**Lipid species in cultured human mesothelioma cell lines**

Mesothelioma arises from the lining of the pleura or peritoneum, often after asbestos exposure. Here, mesothelioma cell lines were grown untreated in serum-containing media, and their lipids were extracted with isopropanol and measured as a fixed panel by targeted LC-MS.

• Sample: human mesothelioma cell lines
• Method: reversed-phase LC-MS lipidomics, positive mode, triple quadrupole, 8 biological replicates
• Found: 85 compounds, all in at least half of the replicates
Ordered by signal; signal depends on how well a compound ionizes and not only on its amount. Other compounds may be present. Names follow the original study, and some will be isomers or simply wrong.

name,found_in
PC 34:1,8/8
PC 32:1,8/8
PC 36:2,8/8
PC 34:2,8/8
SM 34:1;O2,8/8
PC 36:1,8/8
SM 40:1;O2,8/8
SM with a 24:1 acyl chain,8/8
PC 32:0,8/8
PC 36:4,8/8
PC 36:3,8/8
PC 38:4,8/8
SM with a 22:1 acyl chain,6/8
PC 38:5,8/8
PC 38:2,8/8
SM 34:2;O2,8/8
CE 18:1,8/8
PC 38:6,8/8
LPC 18:0,8/8
PC 32:2,8/8
LPC 16:0,8/8
CE 20:4,8/8
SM with a 24:0 acyl chain,8/8
SM with a 14:0 acyl chain,8/8
CE 18:2,8/8
TG 52:2,8/8
LPC 20:4,8/8
TG 50:1,8/8
TG 52:1,8/8
CE 22:6,8/8
LPC 18:1,8/8
TG 54:3,8/8
TG 54:2,8/8
PC 34:3,7/8
TG 52:3,8/8
CE 16:1,8/8
TG 50:2,8/8
SM with a 18:0 acyl chain,8/8
PC 34:4,7/8
TG 54:4,8/8
TG 56:6,8/8
PC 40:6,7/8
TG 56:3,8/8
CE 20:3,8/8
SM with a 18:1 acyl chain,8/8
DG 34:2,8/8
TG 56:5,8/8
LPE 18:0,7/8
CE 20:5,8/8
CE 16:0,8/8
TG 48:1,8/8
TG 54:6,8/8
LPE 22:6,8/8
TG 56:4,8/8
TG 56:7,6/8
TG 54:5,7/8
TG 50:3,8/8
TG 48:2,8/8
TG 52:4,8/8
TG 54:1,7/8
TG 56:2,8/8
TG 58:7,7/8
DG 36:1,8/8
TG 50:0,7/8
TG 48:0,8/8
DG 34:1,8/8
TG 52:5,8/8
CE 18:3,8/8
TG 58:6,7/8
LPC 22:6,8/8
CE 18:0,8/8
LPE 18:1,8/8
TG 58:8,8/8
DG 36:2,7/8
TG 46:0,5/8
TG 54:7,5/8
TG 46:1,6/8
LPC 16:1,8/8
LPC 14:0,7/8
LPE 16:0,6/8
TG 46:2,4/8
SM with a 18:2 acyl chain,6/8
LPC 18:2,6/8
TG 48:3,4/8
CE 14:0,4/8

Phosphatidylcholines and sphingomyelins dominate the top of the list. Cholesteryl esters, especially CE 18:1 and CE 20:4, rank higher than most triglycerides, hinting at substantial cholesterol storage in these lines.